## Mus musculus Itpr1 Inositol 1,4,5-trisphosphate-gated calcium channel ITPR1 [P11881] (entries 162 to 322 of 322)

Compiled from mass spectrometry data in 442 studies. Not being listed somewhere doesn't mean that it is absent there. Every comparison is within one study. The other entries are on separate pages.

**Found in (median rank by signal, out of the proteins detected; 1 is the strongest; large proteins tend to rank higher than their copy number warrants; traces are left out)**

* hematopoietic progenitor cells  #3600 of 6600 (1 study)
* gastruloids  #3100 of 5000 (1 study)
* skeletal muscle  #3200 of 5100 (4 studies, 880 to 5300)
* cortical cultures  #2900 of 4200 (1 study)
* microglia  #3900 of 7400 (3 studies, 1300 to 4400)
* intestine  #4000 of 7800 (2 studies, 3800 to 4100)
* lung neutrophils  #2900 of 4200 (1 study)
* pancreas  #3300 of 5300 (2 studies, 1200 to 5400)
* blood myeloid cells  #3600 of 6000 (1 study)
* tenocytes  #3600 of 6200 (1 study)
* RAW264.7 cells  #3200 of 4900 (1 study)
* ileum  #3700 of 6100 (1 study)
* hypothalamus  #4000 of 7100 (3 studies, 3800 to 4400)
* splenic red pulp macrophages  #3900 of 6400 (1 study)
* embryo head  #4200 of 7400 (1 study)
* peritoneal macrophages  #4200 of 6800 (1 study)
* forearm bone  #4000 of 6400 (1 study)
* pelvis  #4000 of 6100 (1 study)
* spermatocytes  #4400 of 7000 (1 study)
* femur  #4100 of 6200 (1 study)
* proximal colon  #4100 of 5900 (1 study)
* distal colon  #4100 of 6000 (1 study)
* J774A.1 cells  #4100 of 5900 (1 study)
* colon epithelial cells  #4800 of 7700 (1 study)
* C2C12 cells  #4900 of 7200 (1 study)

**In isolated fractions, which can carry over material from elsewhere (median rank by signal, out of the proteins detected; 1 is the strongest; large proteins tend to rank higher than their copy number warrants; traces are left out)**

* cerebellum, synaptic membranes  #19 of 3000 (1 study)
* brain, membranes  #38 of 3900 (3 studies, 22 to 520)
* urinary bladder, integral membranes  #34 of 1800 (1 study)
* forebrain, integral membranes  #57 of 1900 (1 study)
* kidney, integral membranes  #57 of 1700 (1 study)
* brain, synaptic vesicles  #130 of 3100 (1 study)
* spleen, integral membranes  #120 of 2200 (1 study)
* kidney, extracted fraction  #140 of 2300 (1 study)
* brown adipose tissue, mitochondria  #250 of 4300 (1 study)
* cerebral cortex, synaptoneurosomes  #340 of 5500 (2 studies, 120 to 550)
* brain, synaptosomes  #210 of 1800 (1 study)
* brain and spinal cord, myelin  #340 of 4400 (1 study)
* brain, mitochondria  #290 of 2700 (2 studies, 230 to 360)
* hippocampus, autophagic vesicles  #250 of 1800 (1 study)
* splenic dendritic cells, intracellular compartment  #240 of 1500 (1 study)
* cerebral cortex, synaptosomes  #520 of 6400 (2 studies, 200 to 840)
* brain, extracellular vesicles  #410 of 3700 (1 study)
* striatum, synaptosomes  #500 of 4300 (2 studies, 200 to 810)
* hippocampus, synaptic membranes  #420 of 2900 (1 study)
* striatum synaptosomes, synaptosomes  #400 of 2500 (1 study)
* prefrontal cortex, synaptic membranes  #440 of 3100 (1 study)
* striatum, synaptic membranes  #450 of 3000 (1 study)
* brain, myelin  #300 of 1300 (2 studies, 300 to 310)
* hippocampus, FACS-sorted mossy fiber synaptosomes  #450 of 2400 (1 study)
* lung, extracellular vesicles  #490 of 2600 (1 study)
* brain, pericentric heterochromatin  #510 of 2800 (1 study)
* intestine, integral membranes  #430 of 1900 (1 study)
* brain, synaptoneurosomes  #710 of 4300 (1 study)
* synaptosomes  #610 of 3000 (1 study)
* lung, integral membranes  #520 of 2200 (1 study)
* bone marrow, membranes  #1200 of 8500 (1 study)
* frontal cortex, synaptosomes  #730 of 2800 (1 study)
* cerebral cortex, cytosol  #1300 of 8200 (1 study)
* hippocampus, synaptosomes  #1100 of 4900 (4 studies, 280 to 1300)
* hippocampus, cytosol  #1900 of 7800 (1 study)
* liver, cytoplasm  #1900 of 6600 (1 study)
* kidney, nuclear extract  #2100 of 7200 (1 study)
* brain microvessels, microvascular fragments  #2600 of 9100 (1 study)

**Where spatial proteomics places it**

* endoplasmic reticulum and golgi apparatus  E14TG2a cells
* endoplasmic reticulum  cortical neurons

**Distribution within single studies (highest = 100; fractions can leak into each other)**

* right atrium 100, left atrium 64, right ventricle 40, left ventricle 28
* mesangial cells 100, podocytes 27, glomerular endothelial cells 15
* cerebellum 100, telencephalon 22, kidney 19, spleen 17, down to liver 12
* brain 100, kidney 36, liver 23
* kidney 100, spleen 41
* MII oocytes 100, late 1-cell embryo 53, 8-cell embryo 49, late 2-cell embryo 45, down to blastocyst 12
* skeletal muscle 100, muscle-tendon junction 42, tendon 18
* cerebellum 100, cerebral cortex 7, hippocampus 7
* brain 100, kidney 34, liver 23
* brain 100, spleen 44, stomach 38, lung 37, down to gonadal adipose tissue 16
* fractions of neural stem cells: nucleus 100, whole 35, cytosol 27
* cerebellum 100, frontal cortex 12, hippocampus 8, striatum 8, down to tectum 4
* fractions of 4T1 cells: motile vesicles 100, blebbisomes 70, 2800 g pellet 59, large extracellular vesicles 40, down to small extracellular vesicles 12

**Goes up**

* adipocyte-derived extracellular vesicles from epididymal white adipose tissue of male C57BL/6J mice, isolated by ultracentrifugation | obese vs lean mice, ultracentrifugation-isolated AdEVs | 1.6x (n=4)
* sorted CD45-intermediate B220-intermediate IgM-negative pro- and pre-B cell precursors from bone marrow of mice | leukemia with heterozygous mutant IL7R vs control pro/pre-B cells | 2.7x (n=3)
* brain of C57BL/6J mice | 4 weeks vs 1 week of age | 7.2x (n=9)
* C2C12 mouse myotubes | sorafenib vs DMSO | quantified only in Sorafenib (n=3)
* primary CD4+ T cells from mice transduced with an empty vector | CD3/CD28 activation for 48 h vs non-stimulated, empty vector | 2.1x (n=4)
* mouse embryonic stem cells (E14TG2a) differentiated towards epiblast-like cells | 72 h of epiblast-like cell induction vs untreated | 1.8x (n=4)
* kidney of C57BL/6J mice | 4 weeks vs 1 week of age | 1.5x (n=10)
* macrophages differentiated in culture from mouse Hoxb8 progenitors with M-CSF | LPS (100 ng/ml, 24 h) vs untrained | 2.4x (n=4)
* macrophages differentiated in culture from mouse Hoxb8 progenitors with M-CSF | poly(I:C) (10 µg/ml, 24 h) vs untrained | 4x (n=4)
* neocortex lysate of CD-1 mice | E15.5 vs E14 | 7.6x (n=3)
* polysome fraction from neocortex of CD-1 mice | E17 vs E15.5 | 1.7x (n=3)
* oocytes isolated from mouse ovaries | postnatal day 15 vs day 10 | 2.7x (n=6)
* primary hepatocytes isolated from liver of adult male C57BL/6NTac mice and 2D-cultured vs liver of adult male C57BL/6NTac mice | 24 h 2D culture of primary hepatocytes vs whole liver | 2.4x (n=8)
* spleen of C57BL/6J mice | 4 weeks vs 1 week of age | 1.8x (n=10)
* synaptic membrane fraction from striatum of mice | glutamatergic neuron-specific Fbxo7 knockout vs wild type | 1.6x (n=3)
* testis of six-week-old male C57 mice | NHWD870 (4 mg/kg, 3 weeks) vs untreated | 1.4x (n=3)

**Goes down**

* primary B cells from mouse lymph nodes, activated in culture | LPS + IL-4 stimulation vs naive | 2.8x (n=3)
* primary B cells from mouse lymph nodes | activated vs naive | 2x (n=3)
* CD19+ B cells sorted from lymph nodes of adult C57BL/6 mice | LPS and IL-4 (24 h) vs naive | 1.7x (n=3)
* B cells purified from lymph nodes of adult C57BL/6 mice | anti-CD40 (40 h) vs naive | 1.6x (n=3)
* B cells purified from lymph nodes of adult C57BL/6 mice | anti-CD40 + IL-4 (40 h) vs naive | 2x (n=3)
* B cells purified from lymph nodes of adult C57BL/6 mice | anti-IgM (40 h) vs naive | 2.3x (n=3)
* B cells purified from lymph nodes of adult C57BL/6 mice | anti-IgM + anti-CD40 (40 h) vs naive | 1.8x (n=3); this study has 2 more such comparisons
* blastocysts from C57BL/6J female x PWK/PhJ male mice, cultured in vitro from 8-cell embryos vs full-grown oocytes of C57BL/6J female mice | blastocyst vs full-grown oocyte | quantified only in Full-grown oocyte (n=2)
* interscapular brown adipose tissue of mice | high-fat diet vs normal chow diet | 1.4x (n=4)
* CD8 T cells sorted from lymph nodes of P14 TCR-transgenic mice after in vitro peptide stimulation | PD184352 (2 uM) vs no inhibitor, both GP33-stimulated for 24 h | 1.6x (n=3)
* CD8+ T cells from wild-type mice | CD3/CD28 stimulation for 48 h vs not stimulated, Foxk1 knockout | 1.8x (n=4)
* decellularized extracellular matrix of colon from mice | DSS colitis day 10 vs healthy | 1.5x (n=5)
* EpCAM+ colonic epithelial cells sorted from distal colon of C57BL/6 mice | C. rodentium-attached vs non-attached cells, wild-type infection at 6 dpi | 1.7x (n=3)
* cultured early preimplantation embryos of mice | untreated culture for 12 h vs 0 h | 2x (n=2)
* mouse embryonic stem cell-derived gastruloids | 48 h vs 0 h | 1.6x (n=3)
* mouse embryonic stem cell-derived gastruloids | 72 h vs 0 h | 1.5x (n=3)
* medium conditioned for 24 h by gonadal white adipose tissue adipocytes from high-fat-diet-fed mice | medium from Atg7 knockout adipocytes vs medium from wild type adipocytes, both on high-fat diet | 2x (n=4)
* mouse oocytes and preimplantation embryos | late 1-cell embryo vs MII oocyte | 1.8x (n=3)
* mitochondria isolated from liver of adult C3H/HeJ mice | DEN-induced tumor vs saline-treated liver | 2.8x (n=8)
* mitochondria isolated from liver of adult C3H/HeJ mice | DEN-induced tumor vs nontumor tissue of DEN-treated mice | 1.7x (n=9)
* livers of adult female mice after 24 h fasting | hepatocyte Tsc1 knockout with RagA GTP vs wild type | 1.3x (n=4)
* cytoplasmic fraction of livers from 3-month-old C57BL/6 mice | hepatocyte-specific Atg7 knockout vs control | 1.9x
* mouse embryonic fibroblast (MEF) cells | osmotic stress (sucrose 450 mosm/L, 24 h) vs control medium, both mock transfected | 1.8x (n=5)
* mouse embryonic fibroblast (MEF) cells | osmotic stress (sucrose 450 mosm/L, 24 h) vs control medium, both Bpgm knockdown | 1.9x (n=5)
* oocyte-like cells (mini-oocytes) induced in culture from mouse embryonic stem cells vs fully grown oocytes collected from ovaries of mice | 4F mini-oocytes (day 21) vs in vivo fully grown oocytes | 7.9x (n=3)
* oocyte-like cells (mini-oocytes) induced in culture from mouse embryonic stem cells vs fully grown oocytes collected from ovaries of mice | 8F mini-oocytes (day 21) vs in vivo fully grown oocytes | 6x (n=3)
* mouse oocytes and preimplantation embryos | morula vs 8-cell embryo | 1.6x (n=3)
* MutuDC dendritic cell line from mouse | CpG vs mock | 1.7x (n=3)
* sorted male germ cells from mouse testis | round spermatids vs late diplotene spermatocytes | 10x (n=3)
* striatum of mice | R6/2 vs non-carrier, both with astrocyte-targeted ZFP | 8.6x (n=3)
* superior mesenteric artery of 14-week-old mice | smooth muscle-specific LRP1 knockout vs wild type | 1.7x (n=4)

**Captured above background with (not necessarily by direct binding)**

* streptavidin pull-downs of mitochondrial proximity-labeled proteins from dissociated kidney cells of healthy C57BL/6 mice | photocatalyst CAT-S labeling vs no-catalyst control | 2.1x (n=3)
* ChIP pull-downs of crosslinked chromatin from mouse liver | TRF2 ChIP vs IgG ChIP | 31x (n=4)

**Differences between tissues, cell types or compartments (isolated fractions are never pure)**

* extracellular vesicles from mouse 4T1 breast cancer cells | MoVes vs small EVs | 9.3x higher (n=3)
* extracellular vesicles from mouse 4T1 breast cancer cells | MoVes vs large EVs | 2.2x higher (n=3)
* Mus musculus | brain capillary fraction vs whole brain lysate | 3.5x higher (n=4)
* Mus musculus | isolated brain endothelial cells vs full brain tissue | 3.5x lower (n=4)
* Mus musculus synaptic membranes | cerebellum vs hippocampus, males | 3.9x higher (n=4)
* Mus musculus | cerebellum vs frontal cortex | 7.8x higher (n=8)
* Mus musculus | dentate gyrus granule cells vs CA pyramidal cells | 1.8x lower (n=2)
* FACS-sorted cells from mouse embryonic stem cell-derived gastruloids | GFP-positive vs reporter-negative cells | 1.7x higher (n=3)
* FACS-sorted cells from mouse embryonic stem cell-derived gastruloids | RFP-positive vs reporter-negative cells | 1.6x higher (n=3)
* laser-capture microdissected regions of mouse small intestine | crypt region (Paneth cell-enriched) vs smooth muscle | 2.1x lower (n=3)
* Mus musculus | kidney vs brain | 2.8x lower (n=2)
* Mus musculus | kidney vs brain | 3x lower (n=2)
* Mus musculus nuclear extract | kidney vs liver, ZT10 | 3.4x higher (n=3)
* heart tissue of mice | left atrium vs left ventricle | 2.2x higher (n=3)
* Mus musculus | liver vs brain | 4.4x lower (n=2)
* Mus musculus | liver vs brain | 4.3x lower (n=2)
* Mus musculus | lung vs kidney | quantified only in kidney (n=3)
* Mus musculus | mesangial cells vs endothelial cells | 6.7x higher (n=5)
* mouse neural stem cells | nucleus vs whole cell input | 2.8x higher (n=4)
* mouse neural stem cells | nucleus vs cytosol | 2.8x higher (n=4)
* Mus musculus | podocytes vs endothelial cells | 1.8x higher (n=5)
* heart tissue of mice | right atrium vs right ventricle | 2.5x higher (n=3)
* Mus musculus | telencephalon vs cerebellum | 4.6x lower (n=4)
* soleus muscle of mice, dissected into parts | tendon vs central muscle | 4.8x lower (n=4)

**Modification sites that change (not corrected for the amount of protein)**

* S1588 phosphorylation (P11881): mouse 3T3-L1 adipocytes differentiated in culture | insulin (100 nM, 10 min) vs no insulin, in MPQ-treated cells | 1.7x lower (n=4)
* S1588 phosphorylation (P11881): mouse 3T3-L1 adipocytes differentiated in culture | chronic insulin vs untreated, both insulin-stimulated | 1.9x lower (n=4)
* S1588 phosphorylation (P11881): mouse 3T3-L1 adipocytes differentiated in culture | antimycin A vs untreated, both unstimulated | 1.9x lower (n=4)
* S1588 phosphorylation (P11881): hippocampus of adult male C57BL/6N mice | pilocarpine-induced status epilepticus vs mock treatment, both 4 h after, diazepam given to both | 1.3x lower (n=4)
* S1755 phosphorylation (P11881): mouse 3T3-L1 adipocytes differentiated in culture | insulin (100 nM, 10 min) vs no insulin, in control cells | 1.9x lower (n=6)
* S1755 phosphorylation (P11881): mouse 3T3-L1 adipocytes differentiated in culture | insulin (100 nM, 10 min) vs no insulin, in MPQ-treated cells | 2.1x lower (n=4)
* S1755 phosphorylation (P11881): mouse 3T3-L1 adipocytes differentiated in culture | chronic insulin vs untreated, both insulin-stimulated | 2.2x lower (n=4)
* S1755 phosphorylation (P11881): mouse NMuMG mammary epithelial cells stably expressing the indicated construct | Fgfr2 lacking exon 18 vs full-length Fgfr2 | quantified only in Fgfr2-dE18 (n=4)
* S1765 phosphorylation (P11881): quiescent primary lung fibroblasts from mice, grown to confluence in culture | 450 mOsm/l medium vs 350 mOsm/l control, both at 37 °C | 1.5x lower (n=2)
* S1765 phosphorylation (P11881): quiescent primary lung fibroblasts from mice, grown to confluence in culture | 32 °C vs 37 °C, both in 350 mOsm/l medium | 1.9x lower (n=2)